== Cecal metabolites in mice colonized with a six-member defined gut community including Clostridium sporogenes versus germ-free mice ==

Germ-free adult male Swiss Webster mice were colonized for four weeks with six gut bacteria: Clostridium sporogenes, Bacteroides thetaiotaomicron, Collinsella aerofaciens, Eubacterium rectale, Parabacteroides distasonis and Edwardsiella tarda. Their cecal contents were compared with those of germ-free mice kept on the same chow. C. sporogenes is an amino acid-fermenting anaerobe. Metabolites were measured by hydrophilic-interaction LC-MS in positive mode against a library of authentic standards.

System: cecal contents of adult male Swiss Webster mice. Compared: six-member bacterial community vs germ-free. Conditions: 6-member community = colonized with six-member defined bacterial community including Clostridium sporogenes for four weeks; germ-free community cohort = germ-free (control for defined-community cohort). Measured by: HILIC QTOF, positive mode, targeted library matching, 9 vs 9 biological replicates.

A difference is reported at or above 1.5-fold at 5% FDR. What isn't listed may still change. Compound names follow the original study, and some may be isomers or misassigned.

Of 72 compounds compared, 21 were higher and 17 lower in “6-member community” than in “germ-free community cohort”.

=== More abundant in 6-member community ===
Cadaverine: 180×; Putrescine: 31×; N-Methyl-aspartic acid: 23×; Biliverdin: 15×; Ursocholic acid: 8.8×; Agmatine: 8.7×; Citrulline: 8.1×; Taurine: 7.9×; N-Acetylputrescine: 6.5×; Adenine: 6.3×; Histamine: 3.6×; Lithocholic acid: 3.1×; Corticosterone or Reichstein's substance S: 2.6×; Acetylcholine: 2.3×; Melatonin: 2.3×; Carnosine: 2×; Glutamic acid: 2×; Methionine: 1.9×; Creatinine: 1.8×; Glycerophosphocholine: 1.6×; Hypoxanthine: 1.5×.

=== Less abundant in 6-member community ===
Raffinose: 440×; Aspartyl-phenylalanine: 33×; Asparagine: 25×; Acetylcarnitine: 22×; Glucosamine: 11×; Nicotinamide: 9.9×; 5-Methylcytosine: 7.6×; Threonine: 5.3×; 1-Aminocyclopropane-1-carboxylic acid: 4.7×; Heptanoic acid: 3.8×; Choline: 3.5×; Methylnicotinic acid: 3.3×; Ornithine: 2.7×; Glutamine: 2.4×; 5-Methoxyindole-3-acetic acid: 1.8×; Cytosine: 1.7×; Serine: 1.7×.

Cadaverine, putrescine and agmatine are higher in colonized mice. Raffinose, a plant oligosaccharide that mammals cannot digest themselves but gut microbes ferment, drops more than 400-fold. Taurine and the bile acids ursocholic acid and lithocholic acid rise, which fits bacterial deconjugation and transformation of host bile acids.